**ZEAMMB73_Zm00001d028653 dTDP-glucose dehydratase homolog csu219 in Zea mays**

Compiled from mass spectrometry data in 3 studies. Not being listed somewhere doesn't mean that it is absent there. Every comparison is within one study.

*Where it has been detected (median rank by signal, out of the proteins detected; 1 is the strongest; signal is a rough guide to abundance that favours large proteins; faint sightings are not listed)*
root (Zea mays with Herbaspirillum seropedicae)	rank 310 of 1000 (1 study)
root	rank 820 of 2200 (1 study)

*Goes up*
water stress vs well-watered — leaves of drought-tolerant popcorn inbred line L71 (Zea mays var. everta) — 3.2x (n=3)

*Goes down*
water stress vs well-watered — leaves of drought-sensitive popcorn inbred line L61 (Zea mays var. everta) — 2.3x (n=3)